**Escherichia coli ynfE – Putative dimethyl sulfoxide reductase chain YnfE [P77374]**

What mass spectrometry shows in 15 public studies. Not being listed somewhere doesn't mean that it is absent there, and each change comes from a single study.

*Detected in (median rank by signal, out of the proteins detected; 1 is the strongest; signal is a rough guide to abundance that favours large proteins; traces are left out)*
cultured cells  #1200 of 2200 (12 studies, middle half 890 to 1500)
biofilm  #1500 of 2400 (1 study)

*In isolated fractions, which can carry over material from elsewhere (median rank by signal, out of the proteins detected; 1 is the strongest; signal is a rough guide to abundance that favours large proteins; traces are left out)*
cultured cells, Tris/Triton X-100-soluble fraction  #200 of 820 (1 study)

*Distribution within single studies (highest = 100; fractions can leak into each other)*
fractions of cultured cells: Tris/Triton X-100-soluble fraction 100, Tris/SDS-soluble fraction 5

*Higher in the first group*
Escherichia coli ATCC 25922 grown to early stationary phase in Mueller-Hinton broth | nitroxoline-resistant mutant M1 vs wild type | 1.6x (n=4)

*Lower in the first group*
uropathogenic Escherichia coli CFT073 cells grown in MOPS glucose minimal medium | fur deletion vs wild type, anaerobic growth | 2.7x (n=3)
uropathogenic Escherichia coli CFT073 cells grown in MOPS glucose minimal medium | aerobic vs anaerobic growth, wild type | 330x (n=3)
Escherichia coli K-12 MG1655 cells grown in MOPS glucose minimal medium | fur deletion vs wild type, anaerobic growth | 3.9x (n=3)
Escherichia coli K-12 MG1655 cells grown in MOPS glucose minimal medium | aerobic vs anaerobic growth, wild type | 29x (n=3)
Escherichia coli K-12 cells growing in LB | 90 min outgrowth vs stationary phase (0 min) | 4.2x (n=2)
Escherichia coli ATCC 25922 grown to early stationary phase in Mueller-Hinton broth | nitroxoline-resistant mutant M7 vs wild type | 1.8x (n=4)
soluble fraction of E. coli delta metC cells grown in minimal medium to stationary phase | Resc4 expression vs natural metC expression | quantified only in metC soluble (n=3)

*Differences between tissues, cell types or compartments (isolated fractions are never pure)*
Escherichia coli K-12 MG1655 cells grown in LB to early stationary phase | Tris/Triton X-100-soluble fraction vs Tris-soluble fraction | quantified only in Triton-soluble (n=3)